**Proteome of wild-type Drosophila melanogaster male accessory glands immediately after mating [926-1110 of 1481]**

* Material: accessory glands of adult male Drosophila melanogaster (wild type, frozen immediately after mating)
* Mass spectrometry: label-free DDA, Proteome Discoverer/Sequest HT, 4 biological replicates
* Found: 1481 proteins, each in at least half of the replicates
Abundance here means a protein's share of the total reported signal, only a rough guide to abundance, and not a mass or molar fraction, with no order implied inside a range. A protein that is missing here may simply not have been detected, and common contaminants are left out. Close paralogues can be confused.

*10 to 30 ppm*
symbol	accession	protein
26-29-p	Q9V3U6	26-29kD-proteinase
38C.55	Q9VIM0	Lysosomal Pro-X carboxypeptidase
Aats-lys	Q9W327	Lysine--tRNA ligase
Aats-thr	Q8IP94	Threonyl-tRNA synthetase
Adi1	Q6AWN0	Acireductone dioxygenase
Ak2	Q9U915	Adenylate kinase 2
Ak3	Q9VGU6	GTP:AMP phosphotransferase, mitochondrial
AlaRS	Q9VLM8	Alanine--tRNA ligase, cytoplasmic
Ank	Q0KIE7	Ankyrin, isoform B
Ar4	Q7JVH6	LD24696p
Arlr	Q9VZ49	Endoribonuclease Arlr
Arp1	P45889	Actin-related protein 1
Atx2	Q8SWR8	Ataxin-2 homolog
baf	Q9VLU0	Barrier-to-autointegration factor
bgm	B5RIV0	Bubblegum, isoform C
Bre1	X2JGB3	E3 ubiquitin protein ligase
bsf	Q9VJ86	Bicoid stability factor
CaMKII	A4V134	Calcium/calmodulin-dependent protein kinase
CAP	A1Z867	CAP, isoform A
Ccp84Ad	O97061	Ccp84Ad
Ccp84Ae	O97062	Ccp84Ae
CD98hc	A0A0B4KGE4	CD98 heavy chain, isoform G
CG10587	B7Z091	Uncharacterized protein, isoform C
CG11005	Q8SX57	LD44221p
CG11089	Q9VC18	5-aminoimidazole-4-carboxamide ribonucleotide formyltransferase
CG12082	Q9VZU7	Ubiquitin carboxyl-terminal hydrolase
CG12304	Q8T060	AaRS-interacting multifunctional protein 2, isoform B
CG12558	Q9VAT6	Intrepid
CG1354	A0A4D6K4F6	Obg-like ATPase 1
CG1532	Q9VRD4	Glyoxalase domain-containing protein 4
CG17127	Q9VKQ2	Uncharacterized protein, isoform A
CG17549	Q0E8P1	Uncharacterized protein, isoform B
CG17838	A0A0B4KHT5	Syncrip, isoform J
CG18507	M9PCX0	Uncharacterized protein, isoform E
CG18672	Q9V9Y7	Carbonic anhydrase
CG2107	Q9VZW7	Carnitine palmitoyltransferase 2
CG2663	Q8I099	Uncharacterized protein, isoform A
CG2862	Q8STA5	Histidine triad nucleotide binding protein 1, isoform A
CG31016	Q9VA52	Procollagen-proline 4-dioxygenase
CG31548	Q8IPP8	Ketoreductase domain-containing protein
CG32441	Q8IPT1	ER membrane protein complex subunit 10
CG33205	M9PC30	Uncharacterized protein, isoform Q
CG34120	Q0KHQ2	Lipid droplet defective, isoform C
CG34132	Q0E8V7	Mitochondrial import inner membrane translocase subunit
CG34191	A0A0B4LFP4	Ubiquitin-fold modifier 1
CG34455	Q7KUC2	Pyridoxal kinase
CG3493	Q9W1R3	Golgin-245
CG3678	Q9VEQ2	ER membrane protein complex subunit 2B, isoform A
CG42467	E1JHS7	Seminal fluid protein
CG4293	O76896	EG:65F1.1 protein
CG43057-RA	F0JAT6	MIP06238p
CG43798	M9PBZ7	Uncharacterized protein
CG4706	Q8T4D6	Aconitate hydratase, mitochondrial
CG4968	Q9VL00	Ubiquitin thioesterase otubain-like
CG5044	Q86BP1	3-hydroxyisobutyryl-CoA hydrolase, mitochondrial
CG5384	Q9VKZ8	Ubiquitin carboxyl-terminal hydrolase
CG5548	Q9VXZ0	NADH dehydrogenase [ubiquinone] 1 beta subcomplex subunit 7
CG5791	Q9VD48	Bomanin bicipital 3, isoform A
CG5946	X2JGK6	NADH-cytochrome b5 reductase
CG6045	Q9VF51	Aldehyde oxidase 3, isoform A
CG7483	Q9VHS8	Eukaryotic initiation factor 4A-III
CG7523	Q9VEH2	Transmembrane protein 192
CG8635	Q7JWR9	Zinc finger CCCH domain-containing protein 15 homolog
CG9331	Q9VIJ0	Glyoxylate reductase/hydroxypyruvate reductase
CG9525	M9PCM0	Uncharacterized protein, isoform B
CG9684	Q9VHR5	Veneno
CG9702	Q9VA55	Uncharacterized protein, isoform A
CG9966	Q4V566	IP13478p
Chro	Q86BS3	Chromator, isoform A
Ciz1	Q9VT61	Ciz1 zinc finger protein, isoform A
Cog2	Q9VF78	Conserved oligomeric Golgi complex subunit 2
cold	Q9VPR7	UPAR/Ly6 domain-containing protein cold
cpa	Q9W2N0	F-actin-capping protein subunit alpha
cpb	M9PBN7	F-actin-capping protein subunit beta
Cpr64Ad	Q9VZF9	Cuticular protein 64Ad
Cyp4e1	Q9V4T5	Probable cytochrome P450 4e1
D1	A4V2K7	D1 chromosomal protein, isoform C
Dg	Q8WR08	Alpha-dystroglycan
dlg1	M9NGZ2	Discs large 1, isoform Q
Dmel\CG15347	Q9W3F3	RH03540p
Dmel\CG1902	Q7K1M4	SD04017p
Dmel\CG3061	Q9VFP0	RH07106p
Dmel\CG34325	Q9VXC1	MIP06432p1
Dmel\CG3702	Q9VQX6	LP05054p
Dmel\CG4115	Q9VGA3	LD12305p
Dmel\CG4598	Q9VL68	Enoyl-CoA delta isomerase 1, mitochondrial
Dmel\CG5114	Q9VUI8	GM02567p
Dmel\CG6028	Q95SI7	GH23390p
Dmel\CG6409	Q9VTC3	GH07049p
Dmel\CG6834	Q9VGJ7	FI23918p1
Dmel\CG8778	A1Z934	SD19268p
Dmel\CG9519	Q9VY09	GH23626p
Egm	Q5U117	Complex I assembly factor Egm, mitochondrial
eIF-1A	Q9VEA1	Eukaryotic translation initiation factor 4C
eIF-4E	M9PBZ9	eIF-4F 25 kDa subunit
eIF2B-delta	Q9W1Q8	Eukaryotic translation initiation factor 2B subunit delta, isoform A
fbp	Q9VIS3	Fructose-bisphosphatase
Fdh	P46415	Alcohol dehydrogenase class-3
Fer2LCH	A0A0B4KHF0	Ferritin
Fim	Q8IQZ7	FI19014p1
FKBP59	X2J5E8	Peptidylprolyl isomerase
for	Q03043	cGMP-dependent protein kinase, isozyme 2 forms cD4/T1/T3A/T3B
Galt	M9PB52	Galactose-1-phosphate uridylyltransferase
Gel	Q07171	Gelsolin
Gp210	A1Z6H7	Nuclear pore membrane glycoprotein 210
grsm	Q9V3D8	GH27579p
GstE9	Q7K8X7	Glutathione S transferase E9
Hsp60C	Q9VMN5	60 kDa heat shock protein homolog 2, mitochondrial
jar	A0A0B4KGX1	Jaguar, isoform L
Jheh1	Q7JRC3	Epoxide hydrolase
kcc	Q8MLQ5	Kazachoc, isoform D
Kdsr	Q9VBU5	3-dehydrosphinganine reductase
kst	A8JNJ6	Karst, isoform E
Lac	Q24372	Lachesin
Lamp1	Q9V9S0	Lysosome-associated membrane glycoprotein 5
Letm1	P91927	Mitochondrial proton/calcium exchanger protein
lic	O62602	Licorne
lolal	Q7KRI2	Longitudinals lacking protein-like
Manf	Q9XZ63	Mesencephalic astrocyte-derived neurotrophic factor homolog
mEFTs	Q9VJC7	Elongation factor Ts, mitochondrial
Membrin	Q9VRL2	Probable Golgi SNAP receptor complex member 2
mrva	Q9VS47	Lysosomal dipeptide transporter MFSD1
Ms	P61849	Dromyosuppressin
Msp-300	M9MRJ4	Muscle-specific protein 300 kDa, isoform G
Mst57Dc	Q9V3J3	Accessory gland-specific peptide 57Dc
Mtor	A0A0B4KFE9	Nucleoprotein TPR
Nc73EF	A8JNU6	Neural conserved at 73EF, isoform I
nclb	A1Z8D0	Periodic tryptophan protein 1 homolog
Nfs1	Q9VKD3	Cysteine desulfurase, mitochondrial
NHP2	M9PCI2	H/ACA snoRNP protein NHP2
Non3	Q9VEB3	Ribosome production factor 2 homolog
Nop10	Q9V5P6	H/ACA ribonucleoprotein complex subunit 3
Nop60B	O44081	H/ACA ribonucleoprotein complex subunit 4
Nrd1	Q9VYT3	FI23714p1
Obp99b	D1FYT3	GEO09079p1
Obp99c	Q9VAI9	GEO07291p1
opa1-like	A0A0B4LGF5	Dynamin-like 120 kDa protein, form S1
Orct	Q9VCA2	Organic cation transporter protein
Pabp2	Q7KNF2	Polyadenylate-binding protein 2
Paics	Q9I7S8	Bifunctional phosphoribosylaminoimidazole carboxylase/phosphoribosylaminoimidazole succinocarboxamide synthetase
Paip1	Q7K581	SD01637p
Pal1	B6IDN2	Peptidylamidoglycolate lyase
Past1	Q8T8W3	AT21416p
PH4alphaEFB	Q9VA69	Procollagen-proline 4-dioxygenase
Pld3	Q9VIF2	GM01519p
Pmm2	Q9VTZ6	Phosphomannomutase
pont	Q9VH07	RuvB-like helicase 1
Prosbeta3	Q9XYN7	Proteasome subunit beta type-3
pug	A0A0B4K623	C-1-tetrahydrofolate synthase, cytoplasmic
Rad23	Q8IMB7	UV excision repair protein RAD23
Rap1	P08645	Ras-related protein Rap1
Ras64B	P04388	Ras-like protein 2
Ref1	Q9V3E7	LD24793p
Reps	M9NDL7	RALBP1 associated Eps domain containing, isoform B
Rpn10	P55035	26S proteasome non-ATPase regulatory subunit 4
Rpn3	M9PG62	Regulatory particle non-ATPase 3, isoform B
Rpn8	P26270	26S proteasome non-ATPase regulatory subunit 7
Rpn9	Q7KMP8	26S proteasome non-ATPase regulatory subunit 13
sau	Q9VQ93	Golgi phosphoprotein 3 homolog sauron
ScpX	Q9VJ43	Non-specific lipid-transfer protein
Sfp84E	E1JJ84	Seminal fluid protein 84E
shrb	Q8T0Q4	Charged multivesicular body protein 4
sinu	Q9VRM3	Sinuous
SmB	Q05856	Small nuclear ribonucleoprotein-associated protein B
Sms	Q9VTW1	RE15265p
Srp19	P49963	Signal recognition particle 19 kDa protein
Stim	P83094	Stromal interaction molecule homolog
Syx18	Q9VC58	Syntaxin-18
Tim23	Q8MRW1	SD19278p
Tom40	M9PGL7	Translocase of outer membrane 40, isoform C
Tom5	Q8IRD0	RH17559p
Top2	P15348	DNA topoisomerase 2
TpnC73F	P47949	Troponin C, isoform 3
Trap1	A1Z6L9	Heat shock protein 75 kDa, mitochondrial
Tsp42Ed	Q7JWV7	Tetraspanin
tsu	Q9V535	RNA-binding protein 8A
tzn	Q9VPB3	hydroxyacylglutathione hydrolase
uex	A0A0B7P9G0	Unextended protein
Vha13	Q9XZH6	V-type proton ATPase subunit G
Vha44	Q9V7N5	V-type proton ATPase subunit C
VhaAC39-1	Q9W4P5	V-type proton ATPase subunit d 1
Vps13	A1Z713	Intermembrane lipid transfer protein Vps13
whd	Q7JQH9	Carnitine O-palmitoyltransferase
YME1L	F3YDF1	ATP-dependent zinc metalloprotease YME1L
zormin	M9PBJ1	Zormin, isoform J